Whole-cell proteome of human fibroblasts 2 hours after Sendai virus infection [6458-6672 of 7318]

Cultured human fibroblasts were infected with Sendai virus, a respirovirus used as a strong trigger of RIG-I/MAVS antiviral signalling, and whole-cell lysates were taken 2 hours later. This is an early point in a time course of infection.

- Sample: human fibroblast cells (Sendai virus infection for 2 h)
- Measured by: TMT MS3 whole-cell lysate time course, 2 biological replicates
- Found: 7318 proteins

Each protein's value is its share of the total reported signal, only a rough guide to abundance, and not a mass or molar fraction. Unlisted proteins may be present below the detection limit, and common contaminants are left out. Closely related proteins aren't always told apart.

6458. Phosphopantothenoylcysteine decarboxylase (PPCDC) | 16 ppm
6459. Homeobox protein Hox-C11 (HOXC11) | 16 ppm
6460. Ribosomal protein S6 kinase alpha-5 (RPS6KA5) | 16 ppm
6461. GDP-D-glucose phosphorylase 1 (GDPGP1) | 16 ppm
6462. Cysteine protease ATG4C (ATG4C) | 16 ppm
6463. Growth factor receptor-bound protein 10 (GRB10) | 16 ppm
6464. RNA/RNP complex-1-interacting phosphatase (DUSP11) | 16 ppm
6465. Metal transporter CNNM3 (CNNM3) | 16 ppm
6466. Ankyrin repeat domain-containing protein 31 (ANKRD31) | 15 ppm
6467. Phorbol-12-myristate-13-acetate-induced protein 1 (PMAIP1) | 15 ppm
6468. Uncharacterized protein KIAA0232 (KIAA0232) | 15 ppm
6469. Coiled-coil domain-containing protein 85A (CCDC85A) | 15 ppm
6470. Putative RNA-binding protein Luc7-like 2 (LUC7L2) | 15 ppm
6471. E3 ubiquitin-protein ligase RNF146 (RNF146) | 15 ppm
6472. Eukaryotic translation initiation factor 2-alpha kinase 3 (EIF2AK3) | 15 ppm
6473. Transcription initiation factor TFIID subunit 12 (TAF12) | 15 ppm
6474. UNC93-like protein MFSD11 (MFSD11) | 15 ppm
6475. Cyclin-dependent kinase 2-associated protein 1 (CDK2AP1) | 15 ppm
6476. Large ribosomal subunit protein mL52 (MRPL52) | 15 ppm
6477. Active regulator of SIRT1 (RPS19BP1) | 15 ppm
6478. Voltage-dependent calcium channel beta subunit-associated regulatory protein (CBARP) | 15 ppm
6479. Separin (ESPL1) | 15 ppm
6480. OTU domain-containing protein 5 (OTUD5) | 15 ppm
6481. Immunoglobulin-like and fibronectin type III domain-containing protein 1 (IGFN1) | 15 ppm
6482. Putative beta-actin-like protein 3 (POTEKP) | 15 ppm
6483. Semaphorin-7A (SEMA7A) | 15 ppm
6484. Checkpoint protein HUS1 (HUS1) | 15 ppm
6485. Deoxyribonuclease-1-like 1 (DNASE1L1) | 15 ppm
6486. DNA replication factor Cdt1 (CDT1) | 15 ppm
6487. M-phase phosphoprotein 9 (MPHOSPH9) | 15 ppm
6488. Nuclear envelope phosphatase-regulatory subunit 1 (CNEP1R1) | 15 ppm
6489. Protein spinster homolog 1 (SPNS1) | 15 ppm
6490. Ras-related protein Rap-2a (RAP2A) | 15 ppm
6491. Derlin-2 (DERL2) | 15 ppm
6492. Sphingomyelin synthase-related protein 1 (SAMD8) | 15 ppm
6493. NAD-capped RNA hydrolase NUDT12 (NUDT12) | 15 ppm
6494. Small ribosomal subunit protein mS25 (MRPS25) | 15 ppm
6495. Sodium/hydrogen exchanger 6 (SLC9A6) | 15 ppm
6496. Proteinase-activated receptor 1 (F2R) | 15 ppm
6497. Mitochondrial tRNA methylthiotransferase CDK5RAP1 (CDK5RAP1) | 15 ppm
6498. Cysteine-rich secretory protein LCCL domain-containing 2 (CRISPLD2) | 15 ppm
6499. Pleckstrin homology domain-containing family J member 1 (PLEKHJ1) | 15 ppm
6500. MRG/MORF4L-binding protein (MRGBP) | 15 ppm
6501. ATPase family AAA domain-containing protein 2B (ATAD2B) | 15 ppm
6502. FYVE, RhoGEF and PH domain-containing protein 1 (FGD1) | 15 ppm
6503. Synaptophysin-like protein 2 (SYPL2) | 15 ppm
6504. Transcriptional adapter 2-beta (TADA2B) | 15 ppm
6505. GATOR2 complex protein WDR24 (WDR24) | 15 ppm
6506. Phospholipase D2 (PLD2) | 15 ppm
6507. Syntaxin-binding protein 6 (STXBP6) | 15 ppm
6508. CXXC-type zinc finger protein 5 (CXXC5) | 15 ppm
6509. Protein THEM6 (THEM6) | 15 ppm
6510. Little elongation complex subunit 1 (ICE1) | 15 ppm
6511. Arginine-hydroxylase NDUFAF5, mitochondrial (NDUFAF5) | 15 ppm
6512. Zinc finger protein 827 (ZNF827) | 15 ppm
6513. EKC/KEOPS complex subunit LAGE3 (LAGE3) | 15 ppm
6514. Iron-sulfur cluster co-chaperone protein HscB (HSCB) | 15 ppm
6515. TNF receptor-associated factor 3 (TRAF3) | 15 ppm
6516. Protein salvador homolog 1 (SAV1) | 15 ppm
6517. EEF1A lysine methyltransferase 2 (EEF1AKMT2) | 15 ppm
6518. Purine nucleoside phosphorylase LACC1 (LACC1) | 15 ppm
6519. F-box/LRR-repeat protein 6 (FBXL6) | 15 ppm
6520. Mitogen-activated protein kinase 11 (MAPK11) | 15 ppm
6521. Short-chain specific acyl-CoA dehydrogenase, mitochondrial (ACADS) | 15 ppm
6522. Macrophage immunometabolism regulator (MACIR) | 15 ppm
6523. Small ribosomal subunit protein uS14m (MRPS14) | 15 ppm
6524. Trafficking protein particle complex subunit 1 (TRAPPC1) | 15 ppm
6525. Kin of IRRE-like protein 3 (KIRREL3) | 15 ppm
6526. Intraflagellar transport protein 52 homolog (IFT52) | 15 ppm
6527. RNA binding motif protein, X-linked-like-1 (RBMXL1) | 15 ppm
6528. Tetratricopeptide repeat protein 9C (TTC9C) | 15 ppm
6529. High mobility group protein 20A (HMG20A) | 15 ppm
6530. Cytohesin-2 (CYTH2) | 15 ppm
6531. Lysine-specific demethylase 4B (KDM4B) | 15 ppm
6532. Interferon-stimulated gene 20 kDa protein (ISG20) | 15 ppm
6533. Solute carrier family 25 member 16 (SLC25A16) | 15 ppm
6534. Ubiquitin carboxyl-terminal hydrolase MINDY-2 (MINDY2) | 15 ppm
6535. Pseudokinase FAM20A (FAM20A) | 15 ppm
6536. PPP2R1A-PPP2R2A-interacting phosphatase regulator 1 (PABIR1) | 15 ppm
6537. E3 ubiquitin-protein ligase MGRN1 (MGRN1) | 15 ppm
6538. Nephrocystin-3 (NPHP3) | 15 ppm
6539. BRD4-interacting chromatin-remodeling complex-associated protein (BICRA) | 15 ppm
6540. tRNA (adenine(58)-N(1))-methyltransferase, mitochondrial (TRMT61B) | 15 ppm
6541. Fibroblast growth factor receptor substrate 2 (FRS2) | 15 ppm
6542. FMR1-interacting protein NUFIP1 (NUFIP1) | 15 ppm
6543. Ferry endosomal RAB5 effector complex subunit 3 (FERRY3) | 15 ppm
6544. Tripartite motif-containing protein 55 (TRIM55) | 15 ppm
6545. Neogenin (NEO1) | 15 ppm
6546. Arf-GAP with GTPase, ANK repeat and PH domain-containing protein 1 (AGAP1) | 15 ppm
6547. Mitogen-activated protein kinase kinase kinase 5 (MAP3K5) | 15 ppm
6548. Leukocyte receptor cluster member 9 (LENG9) | 15 ppm
6549. UL16-binding protein 3 (ULBP3) | 15 ppm
6550. Rhomboid domain-containing protein 3 (RHBDD3) | 15 ppm
6551. Probable aminopeptidase NPEPL1 (NPEPL1) | 15 ppm
6552. 28S rRNA (uridine-N(3))-methyltransferase (SPOUT1) | 15 ppm
6553. Ubinuclein-2 (UBN2) | 15 ppm
6554. Transmembrane protein 248 (TMEM248) | 15 ppm
6555. Presenilin-associated rhomboid-like protein, mitochondrial (PARL) | 15 ppm
6556. Beta-soluble NSF attachment protein (NAPB) | 15 ppm
6557. M-phase inducer phosphatase 3 (CDC25C) | 15 ppm
6558. Endophilin-A1 (SH3GL2) | 15 ppm
6559. NmrA-like family domain-containing protein 1 (NMRAL1) | 15 ppm
6560. Transmembrane protein 51 (TMEM51) | 15 ppm
6561. Ubiquitin carboxyl-terminal hydrolase 22 (USP22) | 15 ppm
6562. Krueppel-like factor 16 (KLF16) | 15 ppm
6563. Insulin receptor substrate 2 (IRS2) | 15 ppm
6564. E3 ubiquitin-protein ligase TRIM13 (TRIM13) | 15 ppm
6565. Coagulation factor VIII (F8) | 14 ppm
6566. Disks large homolog 3 (DLG3) | 14 ppm
6567. DNA polymerase zeta catalytic subunit (REV3L) | 14 ppm
6568. Small ribosomal subunit protein bS16m (MRPS16) | 14 ppm
6569. Cytosolic endo-beta-N-acetylglucosaminidase (ENGASE) | 14 ppm
6570. Ubiquitin-conjugating enzyme E2 J2 (UBE2J2) | 14 ppm
6571. WD repeat-containing protein 35 (WDR35) | 14 ppm
6572. WAS protein family homolog 6 (WASH6P) | 14 ppm
6573. GTP-binding protein Rit1 (RIT1) | 14 ppm
6574. StAR-related lipid transfer protein 9 (STARD9) | 14 ppm
6575. Protection of telomeres protein 1 (POT1) | 14 ppm
6576. E3 ubiquitin-protein ligase RNF216 (RNF216) | 14 ppm
6577. Adenylate kinase 4, mitochondrial (AK4) | 14 ppm
6578. RELT-like protein 1 (RELL1) | 14 ppm
6579. Uncharacterized protein NKAPD1 (NKAPD1) | 14 ppm
6580. NADH dehydrogenase [ubiquinone] 1 alpha subcomplex subunit 5 (NDUFA5) | 14 ppm
6581. Protein adenylyltransferase SelO, mitochondrial (SELENOO) | 14 ppm
6582. MAGUK p55 subfamily member 7 (MPP7) | 14 ppm
6583. Inhibin beta A chain (INHBA) | 14 ppm
6584. TSC22 domain family protein 4 (TSC22D4) | 14 ppm
6585. Microtubule-associated protein 1 light chain 3 beta (MAP1LC3B) | 14 ppm
6586. Sorting nexin-11 (SNX11) | 14 ppm
6587. Probable E3 ubiquitin-protein ligase DTX2 (DTX2) | 14 ppm
6588. Zinc finger protein 706 (ZNF706) | 14 ppm
6589. Plasmanylethanolamine desaturase 1 (PEDS1) | 14 ppm
6590. Glutamate-rich protein 1 (ERICH1) | 14 ppm
6591. Apoptosis-associated speck-like protein containing a CARD (PYCARD) | 14 ppm
6592. Putative hydroxypyruvate isomerase (HYI) | 14 ppm
6593. Sister chromatid cohesion protein DCC1 (DSCC1) | 14 ppm
6594. Protein FAM193B (FAM193B) | 14 ppm
6595. Inositol-trisphosphate 3-kinase B (ITPKB) | 14 ppm
6596. General transcription factor IIH subunit 3 (GTF2H3) | 14 ppm
6597. Kinetochore-associated protein DSN1 homolog (DSN1) | 14 ppm
6598. Polypeptide N-acetylgalactosaminyltransferase 3 (GALNT3) | 14 ppm
6599. Pterin-4-alpha-carbinolamine dehydratase (PCBD1) | 14 ppm
6600. Caspase-8 (CASP8) | 14 ppm
6601. Protein DENND6A (DENND6A) | 14 ppm
6602. Aldehyde dehydrogenase family 3 member B1 (ALDH3B1) | 14 ppm
6603. OCIA domain-containing protein 2 (OCIAD2) | 14 ppm
6604. Spermatogenesis-associated protein 2 (SPATA2) | 14 ppm
6605. Geminin (GMNN) | 14 ppm
6606. Zinc finger protein 593 (ZNF593) | 14 ppm
6607. Pleckstrin homology domain-containing family A member 6 (PLEKHA6) | 14 ppm
6608. Non-receptor tyrosine-protein kinase TYK2 (TYK2) | 14 ppm
6609. Zinc finger protein 106 (ZNF106) | 14 ppm
6610. GDP-Man:Man(3)GlcNAc(2)-PP-Dol alpha-1,2-mannosyltransferase (ALG11) | 14 ppm
6611. Type II inositol 1,4,5-trisphosphate 5-phosphatase (INPP5B) | 14 ppm
6612. KxDL motif-containing protein 1 (KXD1) | 14 ppm
6613. Pantothenate kinase 2, mitochondrial (PANK2) | 14 ppm
6614. Single-strand selective monofunctional uracil DNA glycosylase (SMUG1) | 14 ppm
6615. Polyribonucleotide 5'-hydroxyl-kinase Clp1 (CLP1) | 14 ppm
6616. B-cell CLL/lymphoma 9 protein (BCL9) | 14 ppm
6617. Solute carrier family 22 member 4 (SLC22A4) | 14 ppm
6618. Vasculin (GPBP1) | 14 ppm
6619. Dyslexia-associated protein KIAA0319-like protein (KIAA0319L) | 14 ppm
6620. NADH dehydrogenase [ubiquinone] 1 beta subcomplex subunit 4 (NDUFB4) | 14 ppm
6621. Protein KTI12 homolog (KTI12) | 14 ppm
6622. Sodium- and chloride-dependent glycine transporter 1 (SLC6A9) | 14 ppm
6623. Collagen alpha-1(XIII) chain (COL13A1) | 14 ppm
6624. Chromatin accessibility complex protein 1 (CHRAC1) | 14 ppm
6625. Thyrotropin-releasing hormone-degrading ectoenzyme (TRHDE) | 14 ppm
6626. CDP-diacylglycerol--inositol 3-phosphatidyltransferase (CDIPT) | 14 ppm
6627. Dystrophia myotonica WD repeat-containing protein (DMWD) | 14 ppm
6628. DDB1- and CUL4-associated factor 11 (DCAF11) | 14 ppm
6629. Structure-specific endonuclease subunit SLX4 (SLX4) | 14 ppm
6630. MARVEL domain-containing protein 1 (MARVELD1) | 14 ppm
6631. Glutathione S-transferase 3, mitochondrial (MGST3) | 14 ppm
6632. RNA polymerase I-specific transcription initiation factor RRN3 (RRN3) | 14 ppm
6633. Copine-7 (CPNE7) | 14 ppm
6634. Guided entry of tail-anchored proteins factor CAMLG (CAMLG) | 14 ppm
6635. Aldo-keto reductase family 1 member C3 (AKR1C3) | 14 ppm
6636. Sulfotransferase 1A3 (SULT1A3) | 14 ppm
6637. Cyclin-dependent kinases regulatory subunit 2 (CKS2) | 14 ppm
6638. Folliculin (FLCN) | 14 ppm
6639. Acyl-CoA dehydrogenase family member 10 (ACAD10) | 14 ppm
6640. Protein TMED8 (TMED8) | 14 ppm
6641. Branched-chain alpha-ketoacid dehydrogenase kinase (BCKDK) | 14 ppm
6642. Mas-related G-protein coupled receptor member F (MRGPRF) | 14 ppm
6643. Succinate dehydrogenase assembly factor 4, mitochondrial (SDHAF4) | 14 ppm
6644. Ena/VASP-like protein (EVL) | 13 ppm
6645. Ras association domain-containing protein 2 (RASSF2) | 13 ppm
6646. Isochorismatase domain-containing protein 2 (ISOC2) | 13 ppm
6647. Transmembrane protein 106B (TMEM106B) | 13 ppm
6648. Dehydrodolichyl diphosphate synthase complex subunit NUS1 (NUS1) | 13 ppm
6649. Transcription initiation factor IIA subunit 2 (GTF2A2) | 13 ppm
6650. EF-hand calcium-binding domain-containing protein 7 (EFCAB7) | 13 ppm
6651. Transmembrane protein 41B (TMEM41B) | 13 ppm
6652. Arf-GAP with GTPase, ANK repeat and PH domain-containing protein 3 (AGAP3) | 13 ppm
6653. Mediator of RNA polymerase II transcription subunit 13 (MED13) | 13 ppm
6654. Cytoplasmic dynein 2 intermediate chain 2 (DYNC2I2) | 13 ppm
6655. Proline and serine-rich protein 1 (PROSER1) | 13 ppm
6656. Dolichyl-diphosphooligosaccharide--protein glycosyltransferase subunit DAD1 (DAD1) | 13 ppm
6657. BAG family molecular chaperone regulator 1 (BAG1) | 13 ppm
6658. Mimecan (OGN) | 13 ppm
6659. Non-homologous end-joining factor 1 (NHEJ1) | 13 ppm
6660. Induced myeloid leukemia cell differentiation protein Mcl-1 (MCL1) | 13 ppm
6661. Kelch domain-containing protein 3 (KLHDC3) | 13 ppm
6662. Syntaxin-binding protein 2 (STXBP2) | 13 ppm
6663. Transcriptional adapter 1 (TADA1) | 13 ppm
6664. Ankyrin repeat domain-containing protein 27 (ANKRD27) | 13 ppm
6665. Ral GTPase-activating protein subunit beta (RALGAPB) | 13 ppm
6666. Peroxisomal ATPase PEX1 (PEX1) | 13 ppm
6667. Large ribosomal subunit protein mL50 (MRPL50) | 13 ppm
6668. Insulin-like growth factor 2 (IGF2) | 13 ppm
6669. E3 SUMO-protein ligase PIAS4 (PIAS4) | 13 ppm
6670. Palmitoyltransferase ZDHHC2 (ZDHHC2) | 13 ppm
6671. Myocardin-related transcription factor A (MRTFA) | 13 ppm
6672. Small G protein signaling modulator 3 (SGSM3) | 13 ppm